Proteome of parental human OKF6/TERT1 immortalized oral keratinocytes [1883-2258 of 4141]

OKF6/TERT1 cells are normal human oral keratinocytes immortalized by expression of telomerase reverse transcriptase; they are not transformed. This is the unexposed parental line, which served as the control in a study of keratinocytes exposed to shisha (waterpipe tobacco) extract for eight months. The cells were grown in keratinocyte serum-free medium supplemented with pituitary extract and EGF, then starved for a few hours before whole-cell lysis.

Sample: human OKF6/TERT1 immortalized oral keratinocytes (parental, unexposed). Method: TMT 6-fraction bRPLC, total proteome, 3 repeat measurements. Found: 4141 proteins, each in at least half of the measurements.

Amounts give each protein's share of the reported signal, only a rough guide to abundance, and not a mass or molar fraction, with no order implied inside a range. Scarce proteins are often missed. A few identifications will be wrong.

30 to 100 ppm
- AARSD1 (Alanyl-tRNA editing protein Aarsd1) [Q9BTE6]
- ABHD10 (Palmitoyl-protein thioesterase ABHD10, mitochondrial) [Q9NUJ1]
- ACOX1 (Peroxisomal acyl-coenzyme A oxidase 1) [Q15067]
- ACSF2 (Medium-chain acyl-CoA ligase ACSF2, mitochondrial) [Q96CM8]
- ADIRF (Adipogenesis regulatory factor) [Q15847]
- ADPGK (ADP-dependent glucokinase) [Q9BRR6]
- AIP (AH receptor-interacting protein) [O00170]
- AKR1B10 (Aldo-keto reductase family 1 member B10) [O60218]
- ALG5 (Dolichyl-phosphate beta-glucosyltransferase) [Q9Y673]
- AP3M1 (AP-3 complex subunit mu-1) [Q9Y2T2]
- APLP2 (Amyloid beta precursor like protein 2) [Q06481]
- ARF5 (ADP-ribosylation factor 5) [P84085]
- ARFGAP3 (ADP-ribosylation factor GTPase-activating protein 3) [Q9NP61]
- ARHGAP5 (Rho GTPase-activating protein 5) [Q13017]
- ASAH1 (Acid ceramidase) [Q13510]
- ASNS (Asparagine synthetase [glutamine-hydrolyzing]) [P08243]
- ATP13A1 (Endoplasmic reticulum transmembrane helix translocase) [Q9HD20]
- ATP2C1 (Calcium-transporting ATPase type 2C member 1) [P98194]
- ATP5F1E (ATP synthase F(1) complex subunit epsilon, mitochondrial) [P56381]
- ATP5ME (ATP synthase F(0) complex subunit e, mitochondrial) [P56385]
- ATP5MJ (ATP synthase F(0) complex subunit j, mitochondrial) [P56378]
- ATP5PF (ATP synthase peripheral stalk subunit F6, mitochondrial) [P18859]
- ATP6V1D (V-type proton ATPase subunit D) [Q9Y5K8]
- ATP6V1F (V-type proton ATPase subunit F) [Q16864]
- ATXN10 (Ataxin-10) [Q9UBB4]
- AUP1 (ancient ubiquitous protein 1 isoform X1) [XP_005264449.1]
- BABAM1 (BRISC and BRCA1-A complex member 1) [Q9NWV8]
- BAG6 (large proline-rich protein BAG6 isoform X1) [XP_016866770.1]
- BAX (Apoptosis regulator BAX) [Q07812]
- BCAT2 (Branched-chain-amino-acid aminotransferase, mitochondrial) [O15382]
- BRI3BP (BRI3-binding protein) [Q8WY22]
- BRK1 (Protein BRICK1) [Q8WUW1]
- BYSL (Bystin) [Q13895]
- C16orf13 (UPF0585 protein C16orf13 isoform X1) [XP_011521015.1]
- CA2 (Carbonic anhydrase 2) [P00918]
- CAP1 (Adenylyl cyclase-associated protein 1) [Q01518]
- CAPZA2 (F-actin-capping protein subunit alpha-2) [P47755]
- CARS2 (Probable cysteine--tRNA ligase, mitochondrial) [Q9HA77]
- CASP4 (Caspase-4) [P49662]
- CASP7 (Caspase-7) [P55210]
- CC2D1A (Coiled-coil and C2 domain-containing protein 1A) [Q6P1N0]
- CCDC175 (coiled-coil domain-containing protein 175 isoform X1) [XP_011535422.1]
- CCDC50 (Coiled-coil domain-containing protein 50) [Q8IVM0]
- CD109 (CD109 antigen) [Q6YHK3]
- CDC16 (Cell division cycle protein 16 homolog) [Q13042]
- CDC27 (Cell division cycle protein 27 homolog) [P30260]
- CDCP1 (CUB domain-containing protein 1) [Q9H5V8]
- CDS2 (Phosphatidate cytidylyltransferase 2) [O95674]
- CELF1 (CUGBP Elav-like family member 1 isoform X1) [XP_011518154.1]
- CGAS (Cyclic GMP-AMP synthase) [Q8N884]
- CHAMP1 (Chromosome alignment-maintaining phosphoprotein 1) [Q96JM3]
- CHERP (Calcium homeostasis endoplasmic reticulum protein) [Q8IWX8]
- CHID1 (chitinase domain-containing protein 1 isoform X1) [XP_011518601.1]
- CHORDC1 (Cysteine and histidine-rich domain-containing protein 1) [Q9UHD1]
- CKB (creatine kinase B-type isoform X1) [XP_016876440.1]
- CLASP1 (CLIP-associating protein 1 isoform X3) [XP_016859148.1]
- CLIP1 (CAP-Gly domain-containing linker protein 1 isoform X1) [XP_005253650.1]
- CLPTM1 (Putative lipid scramblase CLPTM1) [O96005]
- CNN3 (Calponin-3) [Q15417]
- CNOT3 (CCR4-NOT transcription complex subunit 3 isoform X1) [XP_005278337.1]
- COG5 (Conserved oligomeric Golgi complex subunit 5) [Q9UP83]
- COMMD8 (COMM domain-containing protein 8 isoform X1) [XP_016863819.1]
- COPS5 (COP9 signalosome complex subunit 5) [Q92905]
- COPS6 (COP9 signalosome complex subunit 6) [Q7L5N1]
- CPOX (Oxygen-dependent coproporphyrinogen-III oxidase, mitochondrial) [P36551]
- CPSF2 (Cleavage and polyadenylation specificity factor subunit 2) [Q9P2I0]
- CPSF6 (cleavage and polyadenylation specificity factor subunit 6 isoform X1) [XP_005268645.1]
- CRABP2 (Cellular retinoic acid-binding protein 2) [P29373]
- CRIP2 (Cysteine-rich protein 2) [P52943]
- CRK (Adapter molecule crk) [P46108]
- CSTF2 (cleavage stimulation factor subunit 2 isoform 1) [NP_001293135.1]
- CSTF3 (Cleavage stimulation factor subunit 3) [Q12996]
- CTR9 (RNA polymerase-associated protein CTR9 homolog) [Q6PD62]
- CTSA (Lysosomal protective protein) [P10619]
- CTSL (Procathepsin L) [P07711]
- CYB5B (Cytochrome b5 type B) [O43169]
- CZIB (CXXC motif containing zinc binding protein) [Q9NWV4]
- DAZAP1 (DAZ-associated protein 1 isoform X1) [XP_011526206.1]
- DCAF13 (DDB1- and CUL4-associated factor 13) [Q9NV06]
- DCPS (m7GpppX diphosphatase) [Q96C86]
- DCTN4 (Dynactin subunit 4) [Q9UJW0]
- DCUN1D5 (DCN1-like protein 5) [Q9BTE7]
- DCXR (L-xylulose reductase) [Q7Z4W1]
- DDX56 (Probable ATP-dependent RNA helicase DDX56) [Q9NY93]
- DHRS7 (dehydrogenase/reductase SDR family member 7 isoform X1) [XP_016876857.1]
- DHX30 (putative ATP-dependent RNA helicase DHX30 isoform X1) [XP_011531794.1]
- DNAAF5 (Dynein axonemal assembly factor 5) [Q86Y56]
- DNAJB6 (DnaJ homolog subfamily B member 6) [O75190]
- DOCK6 (dedicator of cytokinesis protein 6 isoform X6) [XP_005260057.1]
- DRG2 (developmentally-regulated GTP-binding protein 2 isoform X1) [XP_005256556.1]
- DST (dystonin isoform X23) [XP_005249381.1]
- DTD1 (D-aminoacyl-tRNA deacylase 1) [Q8TEA8]
- EEF1A2 (Elongation factor 1-alpha 2) [Q05639]
- EFNB1 (Ephrin-B1) [P98172]
- EIF1 (Eukaryotic translation initiation factor 1) [P41567]
- EIF2B2 (Translation initiation factor eIF2B subunit beta) [P49770]
- EIF2B5 (Translation initiation factor eIF2B subunit epsilon) [Q13144]
- EIF2D (Eukaryotic translation initiation factor 2D) [P41214]
- EIF6 (Eukaryotic translation initiation factor 6) [P56537]
- EMC1 (ER membrane protein complex subunit 1 isoform X1) [XP_005245844.1]
- EMC2 (ER membrane protein complex subunit 2) [Q15006]
- EMC8 (ER membrane protein complex subunit 8) [O43402]
- ENOPH1 (Enolase-phosphatase E1) [Q9UHY7]
- EOGT (EGF domain-specific O-linked N-acetylglucosamine transferase isoform X1) [XP_011531904.1]
- ERMP1 (Endoplasmic reticulum metallopeptidase 1) [Q7Z2K6]
- EXOC5 (exocyst complex component 5 isoform X1) [XP_005267329.1]
- EXOC6B (exocyst complex component 6B isoform 1) [NP_001308658.1]
- EXOSC7 (Exosome complex component RRP42) [Q15024]
- EXOSC8 (Exosome complex component RRP43) [Q96B26]
- FAF1 (FAS-associated factor 1) [Q9UNN5]
- FAF2 (FAS-associated factor 2) [Q96CS3]
- FBXO2 (F-box only protein 2) [Q9UK22]
- FBXO22 (F-box only protein 22) [Q8NEZ5]
- FDXR (NADPH:adrenodoxin oxidoreductase, mitochondrial) [P22570]
- FGFBP1 (Fibroblast growth factor-binding protein 1) [Q14512]
- FHL2 (Four and a half LIM domains protein 2) [Q14192]
- FIP1L1 (pre-mRNA 3'-end-processing factor FIP1 isoform X1) [XP_005265826.1]
- FTO (alpha-ketoglutarate-dependent dioxygenase FTO isoform X1) [XP_011521615.1]
- GAA (Lysosomal alpha-glucosidase) [P10253]
- GABARAP (Gamma-aminobutyric acid receptor-associated protein) [O95166]
- GAK (cyclin-G-associated kinase isoform X1) [XP_011511727.1]
- GALNT3 (Polypeptide N-acetylgalactosaminyltransferase 3) [Q14435]
- GBP6 (Guanylate-binding protein 6) [Q6ZN66]
- GCLC (Glutamate--cysteine ligase catalytic subunit) [P48506]
- GFPT2 (Glutamine--fructose-6-phosphate aminotransferase [isomerizing] 2) [O94808]
- GGPS1 (Geranylgeranyl pyrophosphate synthase) [O95749]
- GIT1 (ARF GTPase-activating protein GIT1 isoform X1) [XP_011522986.1]
- GMFB (Glia maturation factor beta) [P60983]
- GMPPB (Mannose-1-phosphate guanylyltransferase catalytic subunit beta) [Q9Y5P6]
- GNAI3 (Guanine nucleotide-binding protein G(i) subunit alpha-3) [P08754]
- GNB1 (Guanine nucleotide-binding protein G(I)/G(S)/G(T) subunit beta-1) [P62873]
- GNL1 (Guanine nucleotide-binding protein-like 1) [P36915]
- GNPNAT1 (Glucosamine 6-phosphate N-acetyltransferase) [Q96EK6]
- GPS1 (COP9 signalosome complex subunit 1 isoform X2) [XP_005256407.1]
- GSDME (Gasdermin-E) [O60443]
- GSK3B (Glycogen synthase kinase-3 beta) [P49841]
- GSTM3 (Glutathione S-transferase Mu 3) [P21266]
- GTF2E2 (Transcription initiation factor IIE subunit beta) [P29084]
- GUK1 (guanylate kinase isoform X2) [XP_005273161.1]
- GYG1 (Glycogenin-1) [P46976]
- GYS1 (Glycogen [starch] synthase, muscle) [P13807]
- H3-3A (Histone H3.3) [P84243]
- HACD2 (Very-long-chain (3R)-3-hydroxyacyl-CoA dehydratase 2) [Q6Y1H2]
- HDAC2 (Histone deacetylase 2) [Q92769]
- HLA-C (HLA class I histocompatibility antigen, C alpha chain) [P10321]
- HMBS (Porphobilinogen deaminase) [P08397]
- HMGCL (Hydroxymethylglutaryl-CoA lyase, mitochondrial) [P35914]
- HNRNPH2 (Heterogeneous nuclear ribonucleoprotein H2) [P55795]
- HOMER3 (Homer protein homolog 3) [Q9NSC5]
- HSPA2 (Heat shock-related 70 kDa protein 2) [P54652]
- HSPBP1 (Hsp70-binding protein 1) [Q9NZL4]
- ICAM1 (Intercellular adhesion molecule 1) [P05362]
- ILKAP (Integrin-linked kinase-associated serine/threonine phosphatase 2C) [Q9H0C8]
- IPO4 (Importin-4) [Q8TEX9]
- IRGQ (Immunity-related GTPase family Q protein) [Q8WZA9]
- ITCH (E3 ubiquitin-protein ligase Itchy homolog) [Q96J02]
- ITGB6 (Integrin beta-6) [P18564]
- IVD (isovaleryl-CoA dehydrogenase, mitochondrial isoform X1) [XP_016877638.1]
- JUNB (Transcription factor JunB) [P17275]
- KCTD12 (BTB/POZ domain-containing protein KCTD12) [Q96CX2]
- KIF11 (Kinesin-like protein KIF11) [P52732]
- KIF23 (kinesin-like protein KIF23 isoform X1) [XP_005254853.1]
- KLC2 (Kinesin light chain 2) [Q9H0B6]
- LAMTOR1 (Ragulator complex protein LAMTOR1) [Q6IAA8]
- LANCL1 (lanC-like protein 1 isoform X1) [XP_005246300.1]
- LARP4B (la-related protein 4B isoform X1) [XP_016871476.1]
- LCLAT1 (Lysocardiolipin acyltransferase 1) [Q6UWP7]
- LEMD2 (LEM domain-containing protein 2) [Q8NC56]
- LOXL2 (Lysyl oxidase homolog 2) [Q9Y4K0]
- LPCAT1 (Lysophosphatidylcholine acyltransferase 1) [Q8NF37]
- LPXN (Leupaxin) [O60711]
- LRRC40 (Leucine-rich repeat-containing protein 40) [Q9H9A6]
- LRRC57 (Leucine-rich repeat-containing protein 57) [Q8N9N7]
- LRRC8A (Volume-regulated anion channel subunit LRRC8A) [Q8IWT6]
- LSG1 (Large subunit GTPase 1 homolog) [Q9H089]
- LZIC (Protein LZIC) [Q8WZA0]
- MARK2 (serine/threonine-protein kinase MARK2 isoform X3) [XP_011543093.1]
- MBD2 (Methyl-CpG-binding domain protein 2) [Q9UBB5]
- MCMBP (Mini-chromosome maintenance complex-binding protein) [Q9BTE3]
- MGST1 (Microsomal glutathione S-transferase 1) [P10620]
- MLLT4 (afadin isoform X8) [XP_016866372.1]
- MMAB (Corrinoid adenosyltransferase MMAB) [Q96EY8]
- MMS19 (MMS19 nucleotide excision repair protein homolog isoform X1) [XP_016872004.1]
- MOV10 (Helicase MOV-10) [Q9HCE1]
- MPRIP (myosin phosphatase Rho-interacting protein isoform X1) [XP_011522063.1]
- MRPL20 (Large ribosomal subunit protein bL20m) [Q9BYC9]
- MRPL22 (Large ribosomal subunit protein uL22m) [Q9NWU5]
- MRPL23 (Large ribosomal subunit protein uL23m) [Q16540]
- MRPL24 (Large ribosomal subunit protein uL24m) [Q96A35]
- MRPL28 (Large ribosomal subunit protein bL28m) [Q13084]
- MRPL45 (39S ribosomal protein L45, mitochondrial isoform 1) [NP_115727.5]
- MRPL48 (Large ribosomal subunit protein mL48) [Q96GC5]
- MRPL58 (Large ribosomal subunit protein mL62) [Q14197]
- MRPS16 (Small ribosomal subunit protein bS16m) [Q9Y3D3]
- MRPS2 (28S ribosomal protein S2, mitochondrial isoform X1) [XP_006717199.1]
- MRPS6 (Small ribosomal subunit protein bS6m) [P82932]
- MRRF (ribosome-recycling factor, mitochondrial isoform X1) [XP_011517485.1]
- MSH6 (DNA mismatch repair protein Msh6) [P52701]
- MTHFD2 (Bifunctional methylenetetrahydrofolate dehydrogenase/cyclohydrolase, mitochondrial) [P13995]
- MTX1 (Metaxin-1) [Q13505]
- MYCBP (c-Myc-binding protein) [Q99417]
- MYG1 (MYG1 exonuclease) [Q9HB07]
- MYO18A (Unconventional myosin-XVIIIa) [Q92614]
- MYO5A (unconventional myosin-Va isoform X1) [XP_011519908.2]
- MYO9B (Unconventional myosin-IXb) [Q13459]
- NAA25 (N-alpha-acetyltransferase 25, NatB auxiliary subunit) [Q14CX7]
- NAE1 (NEDD8-activating enzyme E1 regulatory subunit) [Q13564]
- NAGK (N-acetyl-D-glucosamine kinase) [Q9UJ70]
- NDUFA10 (NADH dehydrogenase [ubiquinone] 1 alpha subcomplex subunit 10, mitochondrial) [O95299]
- NDUFA5 (NADH dehydrogenase [ubiquinone] 1 alpha subcomplex subunit 5) [Q16718]
- NDUFA7 (NADH dehydrogenase [ubiquinone] 1 alpha subcomplex subunit 7) [O95182]
- NDUFB5 (NADH dehydrogenase [ubiquinone] 1 beta subcomplex subunit 5, mitochondrial) [O43674]
- NDUFS4 (NADH dehydrogenase [ubiquinone] iron-sulfur protein 4, mitochondrial) [O43181]
- NDUFS7 (NADH dehydrogenase [ubiquinone] iron-sulfur protein 7, mitochondrial) [O75251]
- NEDD1 (Protein NEDD1) [Q8NHV4]
- NEFL (Neurofilament light polypeptide) [P07196]
- NELFB (Negative elongation factor B) [Q8WX92]
- NENF (Neudesin) [Q9UMX5]
- NHERF1 (Na(+)/H(+) exchange regulatory cofactor NHE-RF1) [O14745]
- NHLRC2 (NHL repeat-containing protein 2) [Q8NBF2]
- NIPSNAP2 (Protein NipSnap homolog 2) [O75323]
- NOC2L (Nucleolar complex protein 2 homolog) [Q9Y3T9]
- NOL11 (Nucleolar protein 11) [Q9H8H0]
- NOP14 (Nucleolar protein 14) [P78316]
- NOP16 (Nucleolar protein 16) [Q9Y3C1]
- NOTCH1 (Neurogenic locus notch homolog protein 1) [P46531]
- NPTN (Neuroplastin) [Q9Y639]
- NSFL1C (NSFL1 cofactor p47) [Q9UNZ2]
- NT5C (5'(3')-deoxyribonucleotidase, cytosolic type) [Q8TCD5]
- NTPCR (Cancer-related nucleoside-triphosphatase) [Q9BSD7]
- NUFIP2 (FMR1-interacting protein NUFIP2) [Q7Z417]
- NUP35 (nucleoporin NUP53 isoform X1) [XP_016858797.1]
- NUP37 (Nucleoporin Nup37) [Q8NFH4]
- NUP58 (Nucleoporin p58/p45) [Q9BVL2]
- NUP62 (Nuclear pore glycoprotein p62) [P37198]
- NUP88 (Nuclear pore complex protein Nup88) [Q99567]
- NXN (Nucleoredoxin) [Q6DKJ4]
- OGT (UDP-N-acetylglucosamine--peptide N-acetylglucosaminyltransferase 110 kDa subunit) [O15294]
- OSBPL9 (oxysterol-binding protein-related protein 9 isoform X1) [XP_011538901.1]
- OSTF1 (osteoclast-stimulating factor 1 isoform X1) [XP_006717116.1]
- PAK1IP1 (p21-activated protein kinase-interacting protein 1 isoform X1) [XP_011513022.1]
- PALS2 (Protein PALS2) [Q9NZW5]
- PAPOLA (Poly(A) polymerase alpha) [P51003]
- PARVA (Alpha-parvin) [Q9NVD7]
- PCCB (Propionyl-CoA carboxylase beta chain, mitochondrial) [P05166]
- PCID2 (PCI domain-containing protein 2) [Q5JVF3]
- PDCD6 (Programmed cell death protein 6) [O75340]
- PDPR (Pyruvate dehydrogenase phosphatase regulatory subunit, mitochondrial) [Q8NCN5]
- PEX14 (peroxisomal membrane protein PEX14 isoform X1) [XP_011539879.1]
- PFDN2 (Prefoldin subunit 2) [Q9UHV9]
- PHLDB1 (pleckstrin homology-like domain family B member 1 isoform X1) [XP_011541005.1]
- PICALM (phosphatidylinositol-binding clathrin assembly protein isoform X1) [XP_005274379.1]
- PKN2 (Serine/threonine-protein kinase N2) [Q16513]
- PLCG1 (1-phosphatidylinositol 4,5-bisphosphate phosphodiesterase gamma-1 isoform X1) [XP_005260495.1]
- PNPLA6 (Patatin-like phospholipase domain-containing protein 6) [Q8IY17]
- POFUT1 (GDP-fucose protein O-fucosyltransferase 1) [Q9H488]
- POLDIP3 (polymerase delta-interacting protein 3 isoform 3) [NP_001265586.1]
- POLR1E (DNA-directed RNA polymerase I subunit RPA49) [Q9GZS1]
- POLR2A (DNA-directed RNA polymerase II subunit RPB1) [P24928]
- PPAN (Suppressor of SWI4 1 homolog) [Q9NQ55]
- PPAT (Amidophosphoribosyltransferase) [Q06203]
- PPIH (Peptidyl-prolyl cis-trans isomerase H) [O43447]
- PPIL1 (Peptidyl-prolyl cis-trans isomerase-like 1) [Q9Y3C6]
- PPP1CB (Serine/threonine-protein phosphatase PP1-beta catalytic subunit) [P62140]
- PPP1CC (serine/threonine-protein phosphatase PP1-gamma catalytic subunit isoform X1) [XP_011536806.1]
- PPP1R2 (protein phosphatase inhibitor 2 isoform 1) [NP_001278433.1]
- PPP2CA (Serine/threonine-protein phosphatase 2A catalytic subunit alpha isoform) [P67775]
- PPP2R5E (Serine/threonine-protein phosphatase 2A 56 kDa regulatory subunit epsilon isoform) [Q16537]
- PPP4R3A (Serine/threonine-protein phosphatase 4 regulatory subunit 3A) [Q6IN85]
- PRP4K (Serine/threonine-protein kinase PRP4 homolog) [Q13523]
- PRPF3 (U4/U6 small nuclear ribonucleoprotein Prp3) [O43395]
- PRPS2 (Ribose-phosphate pyrophosphokinase 2) [P11908]
- PSMB2 (Proteasome subunit beta type-2) [P49721]
- PSMB9 (Proteasome subunit beta type-9) [P28065]
- PSMD10 (26S proteasome non-ATPase regulatory subunit 10) [O75832]
- PSPC1 (Paraspeckle component 1) [Q8WXF1]
- PTBP3 (polypyrimidine tract-binding protein 3 isoform X1) [XP_011517567.1]
- PYCR2 (Pyrroline-5-carboxylate reductase 2) [Q96C36]
- RAB13 (Ras-related protein Rab-13) [P51153]
- RAB21 (Ras-related protein Rab-21) [Q9UL25]
- RAB32 (Ras-related protein Rab-32) [Q13637]
- RAB35 (Ras-related protein Rab-35) [Q15286]
- RAC2 (Ras-related C3 botulinum toxin substrate 2) [P15153]
- RALB (ras-related protein Ral-B isoform X1) [XP_011509875.1]
- RAP2B (Ras-related protein Rap-2b) [P61225]
- RASA1 (Ras GTPase-activating protein 1) [P20936]
- RBM10 (RNA-binding protein 10) [P98175]
- RBM12B (RNA-binding protein 12B) [Q8IXT5]
- RBM27 (RNA-binding protein 27 isoform X1) [XP_005268523.1]
- RFC1 (Replication factor C subunit 1) [P35251]
- RFC4 (Replication factor C subunit 4) [P35249]
- RIN2 (ras and Rab interactor 2 isoform X1) [XP_011527557.2]
- RIPK1 (Receptor-interacting serine/threonine-protein kinase 1) [Q13546]
- RNASEH2B (Ribonuclease H2 subunit B) [Q5TBB1]
- RNMT (mRNA cap guanine-N7 methyltransferase isoform X1) [XP_011524053.1]
- RNPS1 (RNA-binding protein with serine-rich domain 1) [Q15287]
- RPL26L1 (60S ribosomal protein L26-like 1 isoform X1) [XP_005265978.1]
- RPL7L1 (Ribosomal protein uL30-like) [Q6DKI1]
- RPRD1A (Regulation of nuclear pre-mRNA domain-containing protein 1A) [Q96P16]
- RRAGB (Ras-related GTP-binding protein B) [Q5VZM2]
- RRAS (Ras-related protein R-Ras) [P10301]
- RTCA (RNA 3'-terminal phosphate cyclase) [O00442]
- RUFY1 (RUN and FYVE domain-containing protein 1) [Q96T51]
- RWDD1 (RWD domain-containing protein 1) [Q9H446]
- SAFB2 (Scaffold attachment factor B2) [Q14151]
- SAP30BP (SAP30-binding protein) [Q9UHR5]
- SCRIB (Protein scribble homolog) [Q14160]
- SDAD1 (Protein SDA1 homolog) [Q9NVU7]
- SEC11A (Signal peptidase complex catalytic subunit SEC11A) [P67812]
- SEC13 (Protein SEC13 homolog) [P55735]
- SEH1L (nucleoporin SEH1 isoform X1) [XP_011524044.1]
- SEPTIN8 (Septin-8) [Q92599]
- SERBP1 (SERPINE1 mRNA-binding protein 1) [Q8NC51]
- SERPINE1 (Plasminogen activator inhibitor 1) [P05121]
- SET (protein SET isoform X1) [XP_016870503.1]
- SF1 (Splicing factor 1) [Q15637]
- SF3B5 (Splicing factor 3B subunit 5) [Q9BWJ5]
- SH3PXD2A (SH3 and PX domain-containing protein 2A isoform X1) [XP_006718142.1]
- SKIC2 (Superkiller complex protein 2) [Q15477]
- SLC25A11 (Mitochondrial 2-oxoglutarate/malate carrier protein) [Q02978]
- SLC25A12 (Electrogenic aspartate/glutamate antiporter SLC25A12, mitochondrial) [O75746]
- SLC25A22 (Mitochondrial glutamate carrier 1) [Q9H936]
- SLC35B2 (Adenosine 3'-phospho 5'-phosphosulfate transporter 1) [Q8TB61]
- SMAD4 (Mothers against decapentaplegic homolog 4) [Q13485]
- SNAP29 (Synaptosomal-associated protein 29) [O95721]
- SPATA5 (spermatogenesis-associated protein 5 isoform X1) [XP_016863314.1]
- SPTLC2 (Serine palmitoyltransferase 2) [O15270]
- SRRM1 (serine/arginine repetitive matrix protein 1 isoform X7) [XP_016855505.1]
- SRSF5 (Serine/arginine-rich splicing factor 5) [Q13243]
- STIM1 (Stromal interaction molecule 1) [Q13586]
- STRN (striatin isoform X1) [XP_011531375.1]
- STX12 (Syntaxin-12) [Q86Y82]
- STX5 (Syntaxin-5) [Q13190]
- SURF6 (Surfeit locus protein 6) [O75683]
- TAX1BP3 (Tax1-binding protein 3) [O14907]
- TBCE (Tubulin-specific chaperone E) [Q15813]
- TDRD7 (Tudor domain-containing protein 7) [Q8NHU6]
- TIMM9 (Mitochondrial import inner membrane translocase subunit Tim9) [Q9Y5J7]
- TLDC1 (TLD domain-containing protein 1 isoform X1) [XP_005256131.1]
- TM9SF3 (transmembrane 9 superfamily member 3 isoform X1) [XP_011538278.1]
- TMEM263 (transmembrane protein 263 isoform X1) [XP_016875687.1]
- TMEM33 (Transmembrane protein 33) [P57088]
- TRIM5 (Tripartite motif-containing protein 5) [Q9C035]
- TRIP6 (Thyroid receptor-interacting protein 6) [Q15654]
- TRIR (Telomerase RNA component interacting RNase) [Q9BQ61]
- TRMT5 (tRNA (guanine(37)-N1)-methyltransferase isoform X1) [XP_005267973.2]
- TSR1 (Pre-rRNA-processing protein TSR1 homolog) [Q2NL82]
- TST (Thiosulfate sulfurtransferase) [Q16762]
- TTC4 (Tetratricopeptide repeat protein 4) [O95801]
- TXNDC9 (Thioredoxin domain-containing protein 9) [O14530]
- TXNL1 (thioredoxin-like protein 1 isoform X1) [XP_006722643.1]
- UBA3 (NEDD8-activating enzyme E1 catalytic subunit) [Q8TBC4]
- UBA52 (ubiquitin-60S ribosomal protein L40 isoform X1) [XP_016882687.1]
- UBE3C (Ubiquitin-protein ligase E3C) [Q15386]
- UBXN1 (UBX domain-containing protein 1) [Q04323]
- UCHL1 (Ubiquitin carboxyl-terminal hydrolase isozyme L1) [P09936]
- UQCC2 (Ubiquinol-cytochrome c reductase complex assembly factor 2) [Q9BRT2]
- USP24 (ubiquitin carboxyl-terminal hydrolase 24 isoform X1) [XP_016856320.1]
- USP39 (Ubiquitin carboxyl-terminal hydrolase 39) [Q53GS9]
- UTP18 (U3 small nucleolar RNA-associated protein 18 homolog) [Q9Y5J1]
- UTP20 (Small subunit processome component 20 homolog) [O75691]
- VPS16 (Vacuolar protein sorting-associated protein 16 homolog) [Q9H269]
- VPS36 (Vacuolar protein-sorting-associated protein 36) [Q86VN1]
- VWA8 (von Willebrand factor A domain-containing protein 8) [A3KMH1]
- WDHD1 (WD repeat and HMG-box DNA-binding protein 1) [O75717]
- WDR12 (Ribosome biogenesis protein WDR12) [Q9GZL7]
- WDR44 (WD repeat-containing protein 44) [Q5JSH3]
- XAB2 (Pre-mRNA-splicing factor SYF1) [Q9HCS7]
- XRCC4 (DNA repair protein XRCC4) [Q13426]
- YARS2 (Tyrosine--tRNA ligase, mitochondrial) [Q9Y2Z4]
- YIPF4 (Protein YIPF4) [Q9BSR8]
- YME1L1 (ATP-dependent zinc metalloprotease YME1L1) [Q96TA2]
- ZC3H7B (Zinc finger CCCH domain-containing protein 7B) [Q9UGR2]
- ZNF207 (BUB3-interacting and GLEBS motif-containing protein ZNF207) [O43670]
- ZNF622 (Cytoplasmic 60S subunit biogenesis factor ZNF622) [Q969S3]
- ZRANB2 (Zinc finger Ran-binding domain-containing protein 2) [O95218]